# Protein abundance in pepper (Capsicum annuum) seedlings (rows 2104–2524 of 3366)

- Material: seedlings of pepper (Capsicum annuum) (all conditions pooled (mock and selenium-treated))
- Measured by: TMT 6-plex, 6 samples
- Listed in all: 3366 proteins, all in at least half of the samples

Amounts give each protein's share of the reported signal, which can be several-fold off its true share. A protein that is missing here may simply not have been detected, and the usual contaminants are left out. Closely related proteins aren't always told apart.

| symbol | description | abundance (ppm) |
| --- | --- | --- |
| T459_03293 | RGS1-HXK1-interacting protein 1 | 110 |
| T459_18581 | UspA domain-containing protein | 110 |
| THI1 | Thiamine thiazole synthase, chloroplastic | 110 |
| T459_17137 | Uncharacterized protein | 110 |
| T459_02965 | Cullin-1 | 110 |
| T459_22491 | Fructose-bisphosphate aldolase | 110 |
| T459_28869 | D-amino-acid transaminase, chloroplastic | 110 |
| T459_02118 | Uncharacterized protein | 110 |
| T459_24858 | 26S proteasome non-ATPase regulatory subunit 2 homolog | 110 |
| T459_13247 | Glucan endo-1,3-beta-glucosidase 7 | 110 |
| T459_17022 | Abscisic acid receptor PYL1 | 110 |
| T459_15509 | Eukaryotic peptide chain release factor subunit 1 | 110 |
| T459_33417 | CRAL-TRIO domain-containing protein | 110 |
| T459_08632 | DNA gyrase subunit B | 110 |
| T459_09576 | Peptidyl-prolyl cis-trans isomerase FKBP20-2, chloroplastic | 110 |
| T459_28592 | Uncharacterized protein | 110 |
| T459_30263 | Acyl-coenzyme A oxidase | 110 |
| T459_26517 | Putative calcium-binding protein CML50 | 110 |
| PR4 | Pathogenesis-related protein 4 | 110 |
| T459_34351 | Serine protease inhibitor 1 | 110 |
| T459_24335 | IAA-amino acid hydrolase ILR1-like 1 | 110 |
| T459_00926 | NAD(P)-binding domain-containing protein | 110 |
| T459_15522 | Uncharacterized protein | 110 |
| T459_19407 | Glucose-6-phosphate 1-epimerase | 110 |
| T459_00318 | Glutathione S-transferase T1 | 110 |
| T459_22192 | PITH domain-containing protein | 110 |
| T459_27967 | Putative serine/threonine-protein kinase | 110 |
| T459_15401 | soluble epoxide hydrolase | 110 |
| T459_23937 | Uncharacterized protein | 110 |
| T459_21767 | C2 domain-containing protein | 110 |
| T459_07103 | Very-long-chain 3-oxoacyl-CoA reductase 1 | 110 |
| T459_20450 | Endoplasmic reticulum oxidoreductin-1 | 110 |
| T459_25687 | 60S ribosomal protein L23a | 110 |
| T459_19996 | Isocitrate lyase | 110 |
| T459_05456 | Putative F-box/LRR-repeat protein 8 | 110 |
| T459_29086 | Ribosomal RNA processing protein 1 homolog | 110 |
| T459_05596 | J domain-containing protein | 110 |
| T459_12825 | Zeatin O-glucosyltransferase-like | 110 |
| T459_12087 | Histone deacetylase | 110 |
| T459_20613 | 26S proteasome non-ATPase regulatory subunit 5 | 110 |
| T459_21914 | Beta-adaptin-like protein | 110 |
| T459_23656 | Protein FATTY ACID EXPORT 3, chloroplastic | 110 |
| T459_00488 | Myeloid leukemia factor 1 | 110 |
| rpoA | DNA-directed RNA polymerase subunit alpha | 110 |
| T459_17876 | Miraculin-like | 110 |
| T459_07653 | Eukaryotic translation initiation factor isoform 4E-2 | 110 |
| T459_31042 | Abscisic acid receptor PYL3 | 110 |
| T459_29081 | Phospholipase/carboxylesterase/thioesterase domain-containing protein | 110 |
| T459_25635 | Uncharacterized protein | 110 |
| T459_17644 | Glycerophosphodiester phosphodiesterase GDPD5 | 110 |
| T459_24183 | Retinal dehydrogenase 1 | 110 |
| rps14 | 30S ribosomal protein S14, chloroplastic | 110 |
| T459_20866 | 40S ribosomal protein S8 | 110 |
| T459_31616 | Glycosyltransferase | 110 |
| T459_21750 | (+)-neomenthol dehydrogenase | 110 |
| T459_18735 | Uncharacterized protein | 110 |
| T459_20798 | Protein phosphatase | 110 |
| T459_01009 | Acetate/butyrate--CoA ligase AAE7, peroxisomal | 110 |
| T459_09208 | Hypersensitive-induced response protein 1 | 110 |
| T459_03590 | Phospholipase A1 | 110 |
| T459_31837 | NAC domain-containing protein 53 | 110 |
| T459_01461 | DUF1499 domain-containing protein | 110 |
| T459_13066 | Protein WEAK CHLOROPLAST MOVEMENT UNDER BLUE LIGHT 1 | 110 |
| T459_04377 | Protein COFACTOR ASSEMBLY OF COMPLEX C SUBUNIT B CCB1, chloroplastic | 100 |
| T459_31925 | L-galactose dehydrogenase | 100 |
| T459_20384 | CDGSH iron-sulfur domain-containing protein NEET | 100 |
| T459_13098 | Uncharacterized protein | 100 |
| T459_12268 | Inactive ATP-dependent zinc metalloprotease FTSHI 4, chloroplastic | 100 |
| T459_31381 | Uncharacterized protein | 100 |
| T459_06058 | Glutathione S-transferase 3, mitochondrial | 100 |
| T459_21167 | Gut esterase 1 | 100 |
| T459_19283 | Heat shock 70 kDa protein 17 | 100 |
| T459_27882 | DEAD-box ATP-dependent RNA helicase 50 | 100 |
| T459_26737 | BRO1 domain-containing protein | 100 |
| T459_25974 | L-ornithine N5-acetyltransferase NATA1 | 100 |
| T459_04387 | C-factor | 100 |
| T459_34732 | Riboflavin biosynthesis protein PYRR, chloroplastic | 100 |
| T459_07614 | Haloacid dehalogenase-like hydrolase domain-containing protein | 100 |
| T459_13231 | Glycoside hydrolase 123 catalytic domain-containing protein | 100 |
| T459_20810 | Protein translation factor SUI1-like protein | 100 |
| T459_11705 | GH18 domain-containing protein | 100 |
| T459_19337 | ATP-dependent RNA helicase DHX8 | 100 |
| T459_10781 | histidine--tRNA ligase | 100 |
| T459_12287 | Mitochondrial transcription termination factor family protein | 100 |
| T459_08164 | Subtilisin-like protease SBT1.6 | 100 |
| T459_03491 | Late blight resistance protein homolog R1A-10 | 100 |
| T459_15450 | Very-long-chain enoyl-CoA reductase | 100 |
| T459_01615 | Peroxidase | 100 |
| T459_00345 | Mannosyl-oligosaccharide glucosidase GCS1 | 100 |
| T459_22779 | Pectate lyase | 100 |
| T459_26981 | ArsA HSP20-like domain-containing protein | 100 |
| T459_13283 | Isoflavone reductase-like protein | 100 |
| T459_27355 | 40S ribosomal protein S9 | 100 |
| T459_14502 | Phosphoenolpyruvate carboxylase 4 | 100 |
| T459_06509 | DRBM domain-containing protein | 100 |
| T459_12537 | Co-chaperone protein p23 | 100 |
| T459_21578 | DnaJ-like protein subfamily C GRV2 | 100 |
| T459_25529 | Macrophage migration inhibitory factor homolog | 100 |
| T459_05332 | Uncharacterized protein ycf23 | 100 |
| T459_01614 | Peroxidase | 100 |
| T459_14327 | RING-type E3 ubiquitin transferase | 100 |
| T459_05071 | GTPase Era | 100 |
| T459_24551 | Purple acid phosphatase | 100 |
| T459_10555 | Factor of DNA methylation 1 | 100 |
| T459_14312 | CHCH domain-containing protein | 100 |
| EIF6 | Eukaryotic translation initiation factor 6 | 100 |
| T459_16515 | Sorting nexin 2A | 100 |
| T459_11754 | Uncharacterized protein | 100 |
| T459_04945 | Histidine triad nucleotide-binding protein 2, mitochondrial | 100 |
| T459_19471 | SET domain-containing protein | 99 |
| T459_29281 | Transmembrane 9 superfamily member | 99 |
| T459_00369 | UBX domain-containing protein | 99 |
| T459_12487 | Putative choline kinase 1 | 99 |
| T459_25279 | Protein FMP32, mitochondrial-like | 98 |
| T459_06732 | Receptor-like protein kinase FERONIA | 98 |
| T459_08476 | Calcium-dependent protein kinase isoform 2 | 98 |
| T459_30690 | Putative cinnamyl alcohol dehydrogenase 1 | 98 |
| T459_05941 | PB1 domain-containing protein | 98 |
| T459_02908 | Heat shock factor-binding protein 1 | 98 |
| T459_15651 | Vacuolar protein sorting-associated protein 51 homolog | 98 |
| T459_06944 | Thioredoxin H2 | 98 |
| T459_08232 | Putative 60S ribosomal protein L18-1 | 98 |
| T459_34868 | RNA-binding protein Luc7-like 2 | 98 |
| T459_17410 | ER membrane protein complex subunit 1 | 98 |
| T459_21718 | PsbP domain-containing protein 5, chloroplastic | 98 |
| T459_24170 | Phospholipase/carboxylesterase/thioesterase domain-containing protein | 98 |
| T459_10051 | Aspartyl aminopeptidase | 98 |
| T459_04993 | Putative choline kinase 2 | 98 |
| T459_03294 | CCR4-NOT transcription complex subunit 1 | 98 |
| T459_02512 | Carotenoid 9,10(9,10)-cleavage dioxygenase 1 | 98 |
| T459_25617 | Pyruvate decarboxylase 2 | 98 |
| T459_18343 | Acyl-[acyl-carrier-protein] hydrolase | 97 |
| T459_25501 | Rhodanese-like domain-containing protein 10 | 97 |
| T459_05921 | Leucine--tRNA ligase | 97 |
| T459_24615 | Glyceraldehyde-3-phosphate dehydrogenase | 97 |
| T459_16600 | L-ascorbate peroxidase 1, cytosolic | 97 |
| T459_17126 | Flotillin-like protein 3 | 97 |
| T459_16107 | Actin-depolymerizing factor 1 | 97 |
| T459_32157 | Aquaporin PIP2-1 | 97 |
| T459_27768 | ALBINO3-like protein 1, chloroplastic | 97 |
| T459_20843 | GrpE protein homolog | 97 |
| T459_30389 | Stalled ribosome sensor GCN1-like HEAT repeats region domain-containing protein | 97 |
| T459_03968 | 50S ribosomal protein L27, chloroplastic | 97 |
| T459_27813 | Phosphate transporter | 96 |
| T459_03180 | 60S ribosomal protein L37a | 96 |
| T459_28640 | Stress-response A/B barrel domain-containing protein | 96 |
| T459_18300 | phosphopyruvate hydratase | 96 |
| T459_23454 | AMP deaminase | 96 |
| T459_18413 | Eukaryotic translation initiation factor 2 subunit beta | 96 |
| T459_06431 | Methionyl-tRNA formyltransferase, mitochondrial | 95 |
| T459_15097 | Macro domain-containing protein | 95 |
| T459_13391 | AP complex subunit sigma | 95 |
| T459_16227 | Phosphomethylpyrimidine synthase | 95 |
| T459_27265 | K Homology domain-containing protein | 95 |
| T459_33094 | Importin subunit alpha | 95 |
| T459_10552 | Stromal cell-derived factor 2-like protein | 95 |
| T459_10245 | Short-chain dehydrogenase reductase 5 | 95 |
| T459_31466 | Uncharacterized protein | 95 |
| T459_29603 | 5-epiaristolochene synthase | 94 |
| T459_07201 | Glycerophosphodiester phosphodiesterase GDPD2 | 94 |
| T459_20627 | Probable bifunctional methylthioribulose-1-phosphate dehydratase/enolase-phosphatase E1 | 94 |
| T459_01822 | FHA domain-containing protein | 94 |
| T459_30581 | 6-phosphogluconate dehydrogenase, decarboxylating 1, chloroplastic | 94 |
| T459_20193 | ADP,ATP carrier protein, mitochondrial | 94 |
| T459_33862 | Pinin/SDK/MemA protein domain-containing protein | 94 |
| T459_00348 | Thaumatin-like protein | 94 |
| T459_20619 | protein-serine/threonine phosphatase | 94 |
| T459_04900 | Cytochrome c6, chloroplastic | 94 |
| T459_24808 | Protein TAP1-like | 93 |
| T459_21698 | Eukaryotic translation initiation factor 3 subunit L | 93 |
| T459_18854 | Transmembrane 9 superfamily member | 93 |
| T459_07761 | Pathogenesis-related protein STH-2 | 93 |
| T459_21711 | Uncharacterized protein | 93 |
| T459_10476 | Chitin-binding lectin 1 | 93 |
| T459_34488 | Mitochondrial outer membrane import complex protein METAXIN | 93 |
| T459_05522 | N-(5-phosphoribosyl)anthranilate isomerase 1, chloroplastic | 93 |
| T459_33817 | Beta-hexosaminidase | 93 |
| T459_26358 | Putative zinc metalloprotease EGY1, chloroplastic | 93 |
| T459_00274 | GMP synthase [glutamine-hydrolyzing] | 92 |
| T459_29746 | Phosphoribosylaminoimidazole carboxylase | 92 |
| T459_05474 | CBS domain-containing protein CBSX1, chloroplastic | 92 |
| T459_18860 | Eukaryotic translation initiation factor 5A-4 | 92 |
| T459_21341 | DEAD-box ATP-dependent RNA helicase 15 | 92 |
| T459_12462 | Pyrophosphate-energized membrane proton pump 3 | 92 |
| T459_23960 | TraB domain-containing protein-like | 92 |
| T459_32612 | Miraculin-like | 92 |
| T459_34098 | Xyloglucan endotransglucosylase/hydrolase | 92 |
| T459_32398 | UDP-glucose:glycoprotein glucosyltransferase | 92 |
| T459_28718 | Cyclin-dependent kinases regulatory subunit | 92 |
| T459_34176 | GDSL esterase/lipase | 91 |
| T459_33085 | NHL repeat-containing protein 2 | 91 |
| T459_17891 | Putative 3,4-dihydroxy-2-butanone kinase | 91 |
| T459_31501 | Selenoprotein O | 91 |
| T459_27450 | Tetratricopeptide repeat protein 38 | 91 |
| T459_08617 | Brefeldin A-inhibited guanine nucleotide-exchange protein 5 | 91 |
| T459_03286 | 3-hydroxyisobutyryl-CoA hydrolase-like protein 1, mitochondrial | 91 |
| T459_22255 | CMP/dCMP-type deaminase domain-containing protein | 91 |
| T459_19319 | Protein Ycf2 | 91 |
| T459_00496 | Maspardin | 91 |
| T459_23935 | NEDD8-activating enzyme E1 regulatory subunit | 91 |
| T459_16239 | ATP-dependent zinc metalloprotease FTSH 7, chloroplastic | 91 |
| T459_20471 | Putative glutathione S-transferase parC | 91 |
| T459_15475 | ALA-interacting subunit | 90 |
| T459_20520 | Protein FLX-like 1 | 90 |
| T459_24702 | Protein LHCP TRANSLOCATION DEFECT | 90 |
| T459_24086 | Signal peptidase I | 90 |
| T459_00395 | 3-hydroxy-3-methylglutaryl coenzyme A synthase | 90 |
| T459_14437 | Peroxisomal nicotinamide adenine dinucleotide carrier | 90 |
| T459_14669 | Anthranilate phosphoribosyltransferase | 90 |
| T459_08762 | Acetolactate synthase small subunit 2, chloroplastic | 90 |
| T459_17468 | Coatomer subunit beta-2 | 90 |
| T459_12359 | Protein MITOFERRINLIKE 1, chloroplastic | 90 |
| T459_08231 | Exocyst complex component | 90 |
| T459_15083 | Multiple inositol polyphosphate phosphatase 1 | 90 |
| T459_00757 | NAB domain-containing protein | 90 |
| T459_33675 | Scarecrow-like protein 14 | 90 |
| T459_30313 | OTU domain-containing protein | 90 |
| T459_06185 | Protein GRIP | 90 |
| T459_21296 | Putative peroxygenase 4 | 90 |
| T459_06133 | phospholipase D | 89 |
| T459_30134 | NADPH-dependent 1-acyldihydroxyacetone phosphate reductase-like | 89 |
| T459_24391 | Chlorophyll a-b binding protein, chloroplastic | 89 |
| T459_02262 | Protein GLC8 | 89 |
| T459_13338 | Protein ACCUMULATION AND REPLICATION OF CHLOROPLASTS 6, chloroplastic | 89 |
| T459_21866 | Uncharacterized protein | 89 |
| T459_19840 | Chitin elicitor receptor kinase 1 | 89 |
| T459_22135 | Putative DNA gyrase subunit A, chloroplastic/mitochondrial | 89 |
| T459_24733 | Uroporphyrinogen decarboxylase | 89 |
| T459_08446 | Protein FLUORESCENT IN BLUE LIGHT, chloroplastic | 89 |
| T459_28303 | 4,5-DOPA dioxygenase extradiol | 89 |
| T459_31831 | 5-epiaristolochene synthase | 89 |
| T459_34413 | Calcium-dependent protein kinase 5 | 88 |
| T459_14095 | Peroxidase | 88 |
| T459_34669 | Peptidase M48 domain-containing protein | 88 |
| T459_33525 | Scopoletin glucosyltransferase | 88 |
| T459_23324 | RAN GTPase-activating protein 1 | 88 |
| T459_20258 | Alpha,alpha-trehalose-phosphate synthase | 88 |
| T459_19253 | DUF7906 domain-containing protein | 87 |
| T459_13605 | ERD15 | 87 |
| T459_16616 | Selenoprotein F | 87 |
| T459_24552 | Synaptotagmin-4 | 87 |
| T459_33907 | Pyrrolidone-carboxylate peptidase | 86 |
| T459_31907 | Heat shock 70 kDa protein, mitochondrial | 86 |
| T459_06893 | Peroxidase | 86 |
| T459_01598 | Beta-D-xylosidase 1 | 86 |
| T459_20391 | Citrate synthase | 86 |
| T459_15654 | Putative prefoldin subunit 2 | 86 |
| T459_19050 | Synaptotagmin-4 | 86 |
| T459_05836 | UPF0051 protein | 86 |
| T459_07073 | Altered inheritance of mitochondria protein 32 | 86 |
| T459_14232 | EF-hand domain-containing protein | 86 |
| T459_13394 | Putative alkaline/neutral invertase B | 85 |
| T459_05969 | Monothiol glutaredoxin-S14, chloroplastic | 85 |
| T459_30769 | Peptidase A1 domain-containing protein | 85 |
| T459_10990 | Protein STRUBBELIG-RECEPTOR FAMILY 5 | 85 |
| T459_35131 | HP domain-containing protein | 85 |
| T459_31314 | Translation initiation factor IF-1, chloroplastic | 85 |
| T459_03769 | protein-serine/threonine phosphatase | 85 |
| T459_10333 | Putative acyl-activating enzyme 17, peroxisomal | 85 |
| T459_07850 | 1-aminocyclopropane-1-carboxylate oxidase-like protein 11 | 85 |
| T459_22160 | Uncharacterized protein | 85 |
| T459_11537 | Vacuolar protein sorting-associated protein 35 | 85 |
| T459_12332 | protein-serine/threonine phosphatase | 84 |
| T459_28761 | Dirigent protein | 84 |
| T459_20934 | WEB family protein | 84 |
| T459_15178 | Prefoldin subunit 3 | 84 |
| T459_10070 | Ubiquitin-like modifier-activating enzyme 5 | 84 |
| T459_12266 | Acetolactate synthase | 84 |
| T459_34411 | Monosaccharide-sensing protein 1 | 84 |
| T459_05299 | Uncharacterized protein | 83 |
| T459_18454 | GDSL esterase/lipase | 83 |
| T459_20467 | Putative glutathione S-transferase | 83 |
| T459_14701 | Glucan endo-1,3-beta-glucosidase 5 | 83 |
| T459_00011 | Mitochondrial import inner membrane translocase subunit TIM13 | 82 |
| T459_07079 | Putative glucuronokinase 2 | 82 |
| T459_15614 | Dolichyl-diphosphooligosaccharide--protein glycosyltransferase subunit 1 | 82 |
| T459_25657 | Mitochondrial import inner membrane translocase subunit Tim9 | 82 |
| T459_01414 | Ubiquitin fusion degradation protein 1-like protein | 82 |
| T459_06606 | 60S ribosomal protein L26 | 82 |
| T459_11541 | Ran-binding protein 10 | 82 |
| T459_23803 | Homogentisate 1,2-dioxygenase | 81 |
| T459_03355 | DNA-directed RNA polymerases II and IV subunit 5A | 81 |
| T459_05834 | Heat shock 70 kDa protein 15 | 81 |
| T459_20117 | Cannabidiolic acid synthase | 81 |
| T459_09794 | Protein kinase domain-containing protein | 81 |
| T459_07136 | COP9 signalosome complex subunit 3 | 81 |
| T459_27126 | Uncharacterized protein | 81 |
| T459_13270 | Sugar transporter ERD6-like 4 | 81 |
| T459_30559 | Heat shock 70 kDa protein 14 | 81 |
| T459_11818 | ABC transporter B family member 26, chloroplastic | 81 |
| T459_19673 | Saccharopine dehydrogenase-like C-terminal domain-containing protein | 81 |
| T459_00589 | Chaperone protein dnaJ 13 | 81 |
| T459_29417 | CDK5RAP3-like protein | 81 |
| T459_16736 | Serine/threonine-protein phosphatase 6 regulatory subunit 3-like | 81 |
| T459_26740 | ATP synthase subunit beta | 81 |
| T459_08048 | Preprotein translocase subunit SECE1 | 81 |
| T459_10017 | Nuclear transcription factor Y subunit C-4 | 81 |
| T459_06008 | MOSC domain-containing protein | 81 |
| T459_32110 | Translocase of chloroplast, chloroplastic | 81 |
| T459_05965 | Thioredoxin reductase 2 | 81 |
| T459_18088 | AP-2 complex subunit alpha | 80 |
| T459_29456 | Ras-related protein Rab-5C | 80 |
| T459_26723 | Multicopper oxidase LPR1 | 80 |
| T459_00810 | Tobamovirus multiplication protein 2A | 80 |
| T459_07509 | Pleiotropic drug resistance protein 3 | 80 |
| T459_26312 | Prolycopene isomerase, chloroplastic | 80 |
| T459_34594 | Dihydrolipoyl dehydrogenase 2, chloroplastic | 80 |
| T459_21653 | Vegetative cell wall protein gp1-like | 80 |
| T459_31455 | ENTH domain-containing protein | 80 |
| T459_10594 | EF-hand domain-containing protein | 80 |
| T459_02119 | Enoyl-CoA hydratase 1, peroxisomal | 80 |
| T459_26285 | Expp1 protein | 80 |
| T459_08345 | Serine/threonine-protein phosphatase | 80 |
| T459_29444 | Carboxypeptidase | 79 |
| T459_33543 | SEC1 family transport protein SLY1 | 79 |
| T459_35098 | Uncharacterized protein | 79 |
| T459_01925 | Peptidyl-prolyl cis-trans isomerase | 79 |
| T459_00026 | Purple acid phosphatase | 79 |
| T459_05380 | Rho termination factor-like N-terminal domain-containing protein | 79 |
| T459_25601 | ATP-dependent Clp protease proteolytic subunit | 79 |
| T459_29369 | Prohibitin-4, mitochondrial | 79 |
| T459_13049 | Protein DCL, chloroplastic | 79 |
| T459_20801 | Tryptophan synthase | 79 |
| T459_12084 | Nitrate reductase | 79 |
| T459_08353 | Non-specific lipid-transfer protein | 79 |
| T459_22018 | Exportin-2 | 79 |
| T459_15476 | 60S ribosomal protein L35 | 79 |
| T459_00715 | Vesicle-associated protein 2-1 | 79 |
| T459_09237 | Fructokinase-1 | 79 |
| T459_01382 | Purple acid phosphatase | 79 |
| T459_05331 | Nuclear pore complex protein | 79 |
| T459_10984 | Mitogen-activated protein kinase kinase 4 | 78 |
| T459_24722 | Apoptosis inhibitor 5-like | 78 |
| T459_07203 | Putative inactive shikimate kinase like 1, chloroplastic | 78 |
| PR1 | Basic PR-1 protein | 78 |
| T459_16822 | 40S ribosomal protein S15a | 78 |
| T459_32412 | Ferredoxin | 78 |
| T459_23477 | Uncharacterized protein | 78 |
| T459_29427 | Beta-hexosaminidase | 78 |
| T459_00713 | Bax inhibitor 1 | 78 |
| T459_16301 | Protein INVOLVED IN DE NOVO 2 | 78 |
| T459_17366 | Protein kinase domain-containing protein | 78 |
| T459_00429 | Subtilisin-like protease SBT1.7 | 78 |
| T459_18819 | Translation initiation factor IF-3 | 78 |
| T459_10172 | Pantothenate kinase 2 | 78 |
| T459_26919 | Proteasome assembly chaperone 1 | 78 |
| T459_25144 | Mitochondrial adenine nucleotide transporter ADNT1 | 77 |
| T459_33973 | Thioredoxin-like 2, chloroplastic | 77 |
| T459_19060 | Strictosidine synthase conserved region domain-containing protein | 77 |
| T459_04187 | AB hydrolase-1 domain-containing protein | 77 |
| T459_27527 | Lipoxygenase | 77 |
| T459_28412 | Translation initiation factor eIF2B subunit gamma | 77 |
| T459_21266 | Protease Do-like 5, chloroplastic | 77 |
| T459_00049 | Plant UBX domain-containing protein 10 | 77 |
| T459_10120 | Plant intracellular Ras-group-related LRR protein 9 | 77 |
| T459_08269 | Peptide methionine sulfoxide reductase A1 | 76 |
| T459_15897 | Gamma-interferon-inducible lysosomal thiol reductase | 76 |
| T459_14051 | Multiprotein-bridging factor 1c | 76 |
| T459_15821 | Protein FLUORESCENT IN BLUE LIGHT, chloroplastic | 76 |
| T459_10370 | Photosynthetic NDH subunit of subcomplex B 3, chloroplastic | 76 |
| T459_28892 | Vacuolar protein sorting-associated protein 32-like protein 1 | 76 |
| T459_33978 | WAS/WASL-interacting protein family member 3-like | 76 |
| T459_24029 | Uncharacterized protein | 76 |
| T459_10659 | Transferase, transferring glycosyl groups | 76 |
| T459_08128 | 2-hydroxyisoflavanone dehydratase | 76 |
| T459_15011 | Glutamine--fructose-6-phosphate aminotransferase [isomerizing] 2 | 76 |
| T459_34593 | UspA domain-containing protein | 76 |
| T459_28779 | RuvB-like helicase | 76 |
| T459_34889 | Tryptophan synthase alpha chain | 75 |
| T459_00924 | Glycerol-3-phosphate acyltransferase, chloroplastic | 75 |
| T459_34590 | Pyrophosphate-energized vacuolar membrane proton pump 1 | 75 |
| T459_25849 | Peptidase S9 prolyl oligopeptidase catalytic domain-containing protein | 75 |
| T459_18517 | non-specific serine/threonine protein kinase | 75 |
| T459_03657 | NAD(P)-binding domain-containing protein | 75 |
| T459_01226 | Nuclear pore complex protein NUP98A | 75 |
| T459_00246 | Putative mitochondrial import inner membrane translocase subunit TIM21 | 75 |
| T459_34102 | Luminal-binding protein 5 | 75 |
| T459_03455 | 60S ribosomal protein L9 | 74 |
| T459_19845 | Ubiquitin fusion degradation protein 1 homolog | 74 |
| T459_27832 | SUI1 domain-containing protein | 74 |
| T459_01359 | Peroxisomal membrane protein 11E | 74 |
| T459_02685 | Germin-like protein subfamily 1 member 7 | 74 |
| T459_17127 | Trafficking protein particle complex II-specific subunit-like protein | 74 |
| T459_07009 | Phosphate transporter PHO1-like protein 9 | 74 |
| T459_08038 | XS domain-containing protein | 73 |
| T459_09263 | Protein COFACTOR ASSEMBLY OF COMPLEX C SUBUNIT B CCB2, chloroplastic | 73 |
| T459_29965 | Translation initiation factor eIF2B subunit beta | 73 |
| T459_08653 | Glutamate synthase domain-containing protein | 73 |
| T459_05292 | GBF-interacting protein 1 N-terminal domain-containing protein | 73 |
| T459_24943 | Apoptosis inhibitor 5-like protein API5 | 72 |
| T459_00273 | UDP-N-acetylmuramoyl-L-alanyl-D-glutamate--2,6-diaminopimelate ligase MurE homolog, chloroplastic | 72 |
| T459_05968 | Protein transport protein-like | 72 |
| T459_06173 | Acidic endochitinase Q | 72 |
| T459_29234 | UPF0678 fatty acid-binding protein-like protein | 72 |
| T459_26907 | AAA+ ATPase domain-containing protein | 72 |
| T459_31204 | 6,7-dimethyl-8-ribityllumazine synthase | 72 |
| T459_12420 | Uncharacterized protein | 72 |
| T459_10188 | Hypersensitive-induced response protein 4 | 72 |
| T459_12853 | PB1 domain-containing protein | 72 |
| T459_26123 | Threonine dehydratase | 72 |
| T459_24796 | Protein MEI2-like 5 | 72 |
| T459_21982 | Non-specific lipid-transfer protein | 72 |
| T459_30999 | Thioredoxin-like fold domain-containing protein | 72 |
| T459_03287 | Malate dehydrogenase | 71 |
| Sn-1 | Sn-1 protein | 71 |
| T459_08214 | Beta-fructofuranosidase, insoluble isoenzyme CWINV3 | 71 |
| T459_18071 | Vacuolar protein sorting-associated protein 4B | 71 |
| T459_23126 | Protein SSUH2 homolog | 71 |
| T459_30248 | EF-hand domain-containing protein | 71 |
| T459_10814 | DENN domain and WD repeat-containing protein SCD1 | 71 |
| T459_13426 | DNA/RNA-binding protein Alba-like domain-containing protein | 71 |
| T459_13390 | Phosphotransferase | 71 |
| T459_00176 | Glucose-6-phosphate 1-epimerase | 71 |
| T459_31645 | UspA domain-containing protein | 71 |
| T459_12991 | CUE domain-containing protein | 71 |
| T459_02846 | Nuclear transcription factor Y subunit C-9 | 71 |
| CAPIP2 | CAPIP2 | 71 |
| T459_06970 | Aldose 1-epimerase | 71 |
| T459_31473 | PP2A regulatory subunit TAP46 | 70 |
| T459_22342 | GDSL esterase/lipase | 70 |
| T459_26279 | t-SNARE coiled-coil homology domain-containing protein | 70 |